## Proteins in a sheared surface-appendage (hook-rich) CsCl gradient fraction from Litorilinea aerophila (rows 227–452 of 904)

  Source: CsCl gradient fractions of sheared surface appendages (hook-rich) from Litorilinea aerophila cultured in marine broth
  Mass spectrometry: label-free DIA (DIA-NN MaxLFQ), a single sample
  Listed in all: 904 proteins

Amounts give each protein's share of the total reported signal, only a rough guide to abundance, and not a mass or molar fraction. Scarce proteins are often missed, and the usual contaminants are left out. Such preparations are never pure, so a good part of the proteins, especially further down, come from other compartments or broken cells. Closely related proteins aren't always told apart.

| gene | description | amount (%) |
| --- | --- | --- |
| FKZ61_03305 | M20/M25/M40 family metallo-hydrolase | 0.064 |
| FKZ61_22955 | TIGR01777 family protein | 0.064 |
| pnp | Polyribonucleotide nucleotidyltransferase | 0.064 |
| FKZ61_10330 | ABC transporter substrate-binding protein | 0.063 |
| FKZ61_09715 | DUF3426 domain-containing protein | 0.063 |
| FKZ61_10275 | Nucleotidyl transferase | 0.063 |
| clpP | ATP-dependent Clp protease proteolytic subunit | 0.063 |
| FKZ61_22585 | Glycosyltransferase RgtA/B/C/D-like domain-containing protein | 0.062 |
| FKZ61_03365 | Extracellular solute-binding protein | 0.062 |
| FKZ61_01270 | Dipeptide ABC transporter ATP-binding protein | 0.062 |
| FKZ61_21415 | Solute-binding protein family 5 domain-containing protein | 0.061 |
| FKZ61_20175 | DUF5671 domain-containing protein | 0.06 |
| rplA | Large ribosomal subunit protein uL1 | 0.06 |
| FKZ61_14105 | Sugar ABC transporter substrate-binding protein | 0.059 |
| sucD | Succinate--CoA ligase [ADP-forming] subunit alpha | 0.059 |
| FKZ61_03460 | Deoxyguanosinetriphosphate triphosphohydrolase-like protein | 0.059 |
| FKZ61_01480 | RidA family protein | 0.059 |
| FKZ61_03550 | Type 1 glutamine amidotransferase | 0.059 |
| FKZ61_13465 | DUF11 domain-containing protein | 0.058 |
| FKZ61_19355 | ABC transporter substrate-binding protein | 0.058 |
| FKZ61_19190 | N-acetylmuramoyl-L-alanine amidase | 0.058 |
| FKZ61_05900 | Mandelate racemase | 0.058 |
| FKZ61_09115 | Alkaline shock response membrane anchor protein AmaP | 0.058 |
| FKZ61_22930 | oxoglutarate dehydrogenase (succinyl-transferring) | 0.058 |
| FKZ61_13845 | Mandelate racemase/muconate lactonizing enzyme C-terminal domain-containing protein | 0.058 |
| FKZ61_15470 | Extracellular solute-binding protein | 0.058 |
| FKZ61_19925 | Metal ABC transporter permease | 0.058 |
| cadA | P-type Cu(+) transporter | 0.057 |
| FKZ61_19810 | Cation-translocating P-type ATPase | 0.057 |
| FKZ61_02780 | Trypsin-like serine protease | 0.056 |
| FKZ61_12920 | Peptide ABC transporter substrate-binding protein | 0.056 |
| FKZ61_22645 | LLM class flavin-dependent oxidoreductase | 0.056 |
| FKZ61_01265 | Peptide ABC transporter substrate-binding protein | 0.056 |
| FKZ61_19940 | Manganese transporter | 0.055 |
| rplD | Large ribosomal subunit protein uL4 | 0.055 |
| FKZ61_01305 | Extracellular solute-binding protein | 0.055 |
| FKZ61_09370 | Methionine synthase | 0.055 |
| acnA | Aconitate hydratase | 0.055 |
| FKZ61_06245 | CARDB domain-containing protein | 0.054 |
| rnj | Ribonuclease J | 0.054 |
| pfkA | ATP-dependent 6-phosphofructokinase | 0.053 |
| ilvC | Ketol-acid reductoisomerase (NADP(+)) | 0.053 |
| plsY | Glycerol-3-phosphate acyltransferase | 0.053 |
| lpdA | Dihydrolipoyl dehydrogenase | 0.053 |
| FKZ61_18400 | UPF0182 protein FKZ61_18400 | 0.052 |
| tkt | Transketolase | 0.052 |
| FKZ61_21845 | Spermidine/putrescine ABC transporter substrate-binding protein | 0.052 |
| FKZ61_07525 | DUF302 domain-containing protein | 0.052 |
| FKZ61_14625 | Sodium:proton antiporter | 0.051 |
| FKZ61_17895 | Aldo/keto reductase | 0.051 |
| FKZ61_01605 | M23 family metallopeptidase | 0.051 |
| FKZ61_03890 | Hydroxymethylglutaryl-CoA synthase | 0.051 |
| FKZ61_01705 | Polysaccharide chain length determinant N-terminal domain-containing protein | 0.05 |
| FKZ61_12400 | Glycosyltransferase family 4 protein | 0.05 |
| FKZ61_22415 | TIGR03663 family protein | 0.05 |
| rplB | Large ribosomal subunit protein uL2 | 0.05 |
| FKZ61_11310 | ABC transporter ATP-binding protein | 0.05 |
| FKZ61_14160 | (2Fe-2S)-binding protein | 0.05 |
| FKZ61_17640 | ABC transporter substrate-binding protein | 0.05 |
| FKZ61_11885 | Gamma-glutamyltransferase family protein | 0.05 |
| FKZ61_09605 | Sulfatase-like hydrolase/transferase | 0.049 |
| FKZ61_01120 | Dehydrogenase | 0.049 |
| FKZ61_13680 | C-type cytochrome | 0.048 |
| FKZ61_20540 | Sugar ABC transporter substrate-binding protein | 0.048 |
| FKZ61_06180 | CARDB domain-containing protein | 0.048 |
| FKZ61_16505 | Cytochrome C oxidase subunit I | 0.048 |
| FKZ61_06515 | Mandelate racemase/muconate lactonizing enzyme family protein | 0.047 |
| FKZ61_02610 | ABC transporter substrate-binding protein | 0.047 |
| FKZ61_03260 | Mandelate racemase/muconate lactonizing enzyme family protein | 0.047 |
| FKZ61_06095 | ABC transporter substrate-binding protein | 0.047 |
| FKZ61_11285 | ABC transporter substrate-binding protein | 0.047 |
| FKZ61_22045 | DegT/DnrJ/EryC1/StrS family aminotransferase | 0.047 |
| FKZ61_22820 | Glycosyl hydrolase | 0.047 |
| FKZ61_09855 | Fucose isomerase | 0.047 |
| FKZ61_12370 | BMP family ABC transporter substrate-binding protein | 0.046 |
| FKZ61_12990 | Mechanosensitive ion channel | 0.046 |
| FKZ61_14310 | Yip1 domain-containing protein | 0.046 |
| FKZ61_04615 | ABC transporter substrate-binding protein | 0.045 |
| FKZ61_10870 | DUF4832 domain-containing protein | 0.045 |
| nuoK | NADH-quinone oxidoreductase subunit K | 0.045 |
| zwf | Glucose-6-phosphate 1-dehydrogenase | 0.045 |
| pheA | Prephenate dehydratase | 0.045 |
| FKZ61_14385 | Tubulin-like protein | 0.045 |
| FKZ61_19705 | Uncharacterized protein | 0.045 |
| sucC | Succinate--CoA ligase [ADP-forming] subunit beta | 0.045 |
| FKZ61_03965 | methylmalonate-semialdehyde dehydrogenase (CoA acylating) | 0.045 |
| FKZ61_17645 | Serine protease | 0.044 |
| ald | Alanine dehydrogenase | 0.044 |
| FKZ61_02040 | Peptidase M16 | 0.043 |
| dnaK | Chaperone protein DnaK | 0.043 |
| FKZ61_00035 | UPF0434 protein FKZ61_00035 | 0.043 |
| FKZ61_00845 | FAD-binding PCMH-type domain-containing protein | 0.042 |
| FKZ61_03645 | Uncharacterized protein | 0.042 |
| FKZ61_00680 | Mandelate racemase/muconate lactonizing enzyme family protein | 0.042 |
| FKZ61_06610 | 2,4-dihydroxyhept-2-ene-1,7-dioic acid aldolase | 0.042 |
| FKZ61_16255 | glucarate dehydratase | 0.042 |
| cysD | Sulfate adenylyltransferase subunit 2 | 0.041 |
| nuoF | NADH-quinone oxidoreductase subunit NuoF | 0.041 |
| aroF | 3-deoxy-7-phosphoheptulonate synthase | 0.041 |
| FKZ61_15565 | ABC transporter substrate-binding protein | 0.041 |
| FKZ61_22110 | Thiamine pyrophosphate-dependent dehydrogenase E1 component subunit alpha | 0.041 |
| fabF | 3-oxoacyl-[acyl-carrier-protein] synthase 2 | 0.04 |
| FKZ61_14215 | Mandelate racemase/muconate lactonizing enzyme family protein | 0.04 |
| FKZ61_19520 | NADH-quinone oxidoreductase subunit M | 0.04 |
| rpsQ | Small ribosomal subunit protein uS17 | 0.04 |
| FKZ61_18295 | PIN domain nuclease | 0.039 |
| FKZ61_11305 | ABC transporter ATP-binding protein | 0.039 |
| FKZ61_20825 | Histidine phosphatase family protein | 0.039 |
| FKZ61_10620 | DUF5060 domain-containing protein | 0.038 |
| FKZ61_07975 | DUF342 domain-containing protein | 0.038 |
| FKZ61_04265 | Probable sugar-binding periplasmic protein | 0.038 |
| FKZ61_15450 | Type I-B CRISPR-associated protein Cas8b1/Cst1 | 0.038 |
| FKZ61_23200 | Bifunctional oligoribonuclease/PAP phosphatase NrnA | 0.038 |
| FKZ61_11925 | Methylcrotonoyl-CoA carboxylase | 0.038 |
| FKZ61_07510 | 2-oxoacid:ferredoxin oxidoreductase subunit beta | 0.038 |
| FKZ61_17060 | Glycosidase | 0.037 |
| FKZ61_19900 | Extracellular solute-binding protein | 0.037 |
| groES | Co-chaperonin GroES | 0.037 |
| FKZ61_18350 | DUF2437 domain-containing protein | 0.037 |
| acpP | Acyl carrier protein | 0.037 |
| mdh | Malate dehydrogenase | 0.037 |
| FKZ61_10530 | Extracellular solute-binding protein | 0.037 |
| FKZ61_02810 | NADH:quinone oxidoreductase/Mrp antiporter transmembrane domain-containing protein | 0.037 |
| FKZ61_20185 | DUF3108 domain-containing protein | 0.037 |
| FKZ61_07180 | Alpha-glucosidase/alpha-galactosidase | 0.037 |
| FKZ61_03715 | Extracellular solute-binding protein | 0.037 |
| FKZ61_19870 | Extracellular solute-binding protein | 0.036 |
| FKZ61_14560 | D-2-hydroxyacid dehydrogenase | 0.036 |
| FKZ61_14670 | AI-2E family transporter | 0.036 |
| FKZ61_19605 | NADH-quinone oxidoreductase subunit M | 0.036 |
| nuoN | NADH-quinone oxidoreductase subunit N | 0.035 |
| FKZ61_10015 | DEAD/DEAH box helicase | 0.035 |
| FKZ61_22625 | Glucose 1-dehydrogenase | 0.035 |
| uxaC | Uronate isomerase | 0.035 |
| FKZ61_02685 | Gfo/Idh/MocA family oxidoreductase | 0.035 |
| potA | Spermidine/putrescine import ATP-binding protein PotA | 0.035 |
| FKZ61_12985 | Extracellular solute-binding protein | 0.035 |
| rplR | Large ribosomal subunit protein uL18 | 0.035 |
| proA | Gamma-glutamyl phosphate reductase | 0.035 |
| FKZ61_19625 | Uncharacterized protein | 0.035 |
| FKZ61_18165 | Carbohydrate ABC transporter permease | 0.034 |
| FKZ61_01125 | Dihydrolipoamide acetyltransferase component of pyruvate dehydrogenase complex | 0.034 |
| FKZ61_17860 | ABC transporter permease subunit | 0.034 |
| FKZ61_16545 | NADP-dependent oxidoreductase | 0.034 |
| FKZ61_03170 | ABC transporter ATP-binding protein | 0.034 |
| FKZ61_01390 | Nodulation protein NfeD | 0.034 |
| FKZ61_07505 | 2-oxoacid:acceptor oxidoreductase subunit alpha | 0.034 |
| FKZ61_13460 | Fibronectin type-III domain-containing protein | 0.034 |
| FKZ61_04420 | DUF4332 domain-containing protein | 0.033 |
| FKZ61_02440 | Glycosyltransferase family 2 protein | 0.033 |
| FKZ61_07045 | ATP-dependent Clp protease ATP-binding subunit | 0.033 |
| FKZ61_07120 | FecR domain-containing protein | 0.033 |
| FKZ61_16405 | PPOX class F420-dependent oxidoreductase | 0.033 |
| FKZ61_10290 | FAD-binding protein | 0.032 |
| FKZ61_18735 | Alpha-ketoacid dehydrogenase subunit beta | 0.032 |
| FKZ61_13840 | Heparin-sulfate lyase N-terminal domain-containing protein | 0.032 |
| FKZ61_20780 | Dihydroxy-acid dehydratase | 0.032 |
| ssnA | Putative aminohydrolase SsnA | 0.032 |
| FKZ61_00500 | ADP-ribosylglycohydrolase family protein | 0.032 |
| FKZ61_12125 | Uncharacterized protein | 0.032 |
| FKZ61_09795 | LysM peptidoglycan-binding domain-containing protein | 0.032 |
| FKZ61_14380 | Uncharacterized protein | 0.031 |
| pheS | Phenylalanine--tRNA ligase alpha subunit | 0.031 |
| FKZ61_04535 | Extracellular solute-binding protein | 0.031 |
| FKZ61_06110 | ABC transporter ATP-binding protein | 0.031 |
| FKZ61_00650 | Aldo/keto reductase | 0.031 |
| gcvT | Aminomethyltransferase | 0.031 |
| FKZ61_02650 | Exo-alpha-sialidase | 0.031 |
| FKZ61_00515 | Sugar ABC transporter permease | 0.031 |
| FKZ61_22055 | DegT/DnrJ/EryC1/StrS aminotransferase family protein | 0.031 |
| FKZ61_10220 | Efflux RND transporter permease subunit | 0.031 |
| FKZ61_02490 | Bifunctional nuclease family protein | 0.03 |
| FKZ61_11100 | Glycosyltransferase family 39 protein | 0.03 |
| rpsD | Small ribosomal subunit protein uS4 | 0.03 |
| FKZ61_18755 | Thiamine pyrimidine synthase | 0.03 |
| pyrG | CTP synthase | 0.03 |
| FKZ61_02880 | ABC transporter substrate-binding protein | 0.03 |
| FKZ61_14230 | DUF624 domain-containing protein | 0.03 |
| ilvD | Dihydroxy-acid dehydratase | 0.03 |
| FKZ61_22085 | Glycosyltransferase | 0.03 |
| pgi | Glucose-6-phosphate isomerase | 0.029 |
| gmd | GDP-mannose 4,6-dehydratase | 0.029 |
| FKZ61_13415 | Copper-exporting P-type ATPase | 0.029 |
| glgD | Glucose-1-phosphate adenylyltransferase subunit GlgD | 0.029 |
| FKZ61_04975 | Amino acid ABC transporter ATP-binding protein | 0.029 |
| raiA | Ribosome hibernation promoting factor | 0.029 |
| FKZ61_13175 | Glucose-1-phosphate thymidylyltransferase | 0.029 |
| rplC | Large ribosomal subunit protein uL3 | 0.029 |
| FKZ61_06150 | DUF1565 domain-containing protein | 0.028 |
| FKZ61_11920 | biotin carboxylase | 0.028 |
| cysS | Cysteine--tRNA ligase | 0.028 |
| FKZ61_18475 | DUF342 domain-containing protein | 0.028 |
| FKZ61_00100 | Malate synthase | 0.028 |
| FKZ61_16610 | Aldo/keto reductase | 0.028 |
| FKZ61_07960 | SPFH/Band 7/PHB domain protein | 0.027 |
| FKZ61_23005 | Aldo/keto reductase | 0.027 |
| FKZ61_14220 | SDR family oxidoreductase | 0.027 |
| FKZ61_02905 | S8 family serine peptidase | 0.027 |
| FKZ61_13980 | S8 family serine peptidase | 0.027 |
| FKZ61_07475 | Thiolase domain-containing protein | 0.027 |
| FKZ61_17655 | Riboflavin synthase | 0.026 |
| FKZ61_01090 | Aspartate aminotransferase family protein | 0.026 |
| FKZ61_22685 | Muconate cycloisomerase | 0.026 |
| FKZ61_09035 | ROK family protein | 0.026 |
| FKZ61_09395 | Mandelate racemase/muconate lactonizing protein | 0.026 |
| FKZ61_00160 | Glycosyltransferase RgtA/B/C/D-like domain-containing protein | 0.026 |
| guaB | Inosine-5'-monophosphate dehydrogenase | 0.026 |
| FKZ61_21105 | Uncharacterized protein | 0.026 |
| FKZ61_22710 | Sugar ABC transporter substrate-binding protein | 0.026 |
| FKZ61_02965 | Isocitrate dehydrogenase [NADP] | 0.026 |
| FKZ61_16180 | Beta-lactamase family protein | 0.025 |
| FKZ61_19195 | Peptidoglycan DD-metalloendopeptidase family protein | 0.025 |
| FKZ61_08675 | tetrahydrofolate synthase | 0.025 |
| FKZ61_16000 | (2Fe-2S)-binding protein | 0.025 |
| FKZ61_15785 | Class I SAM-dependent methyltransferase | 0.025 |
| FKZ61_21650 | Uncharacterized protein | 0.025 |
| FKZ61_12565 | S1 RNA-binding domain-containing protein | 0.025 |
| rpsI | Small ribosomal subunit protein uS9 | 0.025 |
| selA | L-seryl-tRNA(Sec) selenium transferase | 0.025 |
| FKZ61_08050 | DUF948 domain-containing protein | 0.024 |
| hisS | Histidine--tRNA ligase | 0.024 |
| rpsB | Small ribosomal subunit protein uS2 | 0.024 |
| FKZ61_09675 | ABC transporter permease | 0.024 |
| rplP | Large ribosomal subunit protein uL16 | 0.024 |
| FKZ61_08300 | ExeM/NucH family extracellular endonuclease | 0.024 |
| FKZ61_08975 | FAD-binding protein | 0.024 |